## THI80 Thiamine pyrophosphokinase, Saccharomyces cerevisiae

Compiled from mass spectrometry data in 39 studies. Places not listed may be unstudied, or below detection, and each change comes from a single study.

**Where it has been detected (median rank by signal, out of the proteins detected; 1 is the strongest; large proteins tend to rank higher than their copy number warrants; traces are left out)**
* cultured cells — #1900 of 3600 (38 studies, middle half 1600 to 2200)

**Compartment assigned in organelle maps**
* cytosol — yeast cells

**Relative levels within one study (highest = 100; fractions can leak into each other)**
* fractions of cultured cells: cytosol 100, 3,000 g pellet 18, 1,000 g pellet 13, 12,000 g pellet 12, down to 24,000 g pellet 9

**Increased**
* nitrogen limitation (C/N 30) vs carbon limitation [Saccharomyces cerevisiae chemostat cultures at dilution rate 0.2 per hour]: 1.9× (n=2)
* nitrogen limitation (C/N 50) vs carbon limitation [Saccharomyces cerevisiae chemostat cultures at dilution rate 0.2 per hour]: 2× (n=2)
* nitrogen limitation (C/N 115) vs carbon limitation [Saccharomyces cerevisiae chemostat cultures at dilution rate 0.2 per hour]: 2× (n=2)
* Hsf1 depletion with Msn2/Msn4 deletion vs wild type, at 42 °C for 60 min [Saccharomyces cerevisiae cells]: 1.9× (n=3)
* desiccated and rehydrated soluble fraction vs total lysate [clarified lysate of Saccharomyces cerevisiae BY4742 cells from log-phase culture]: 2× (n=3)

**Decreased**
* oleate vs glucose as carbon source [whole cells of Saccharomyces cerevisiae strain BY4741]: 1.7× (n=4)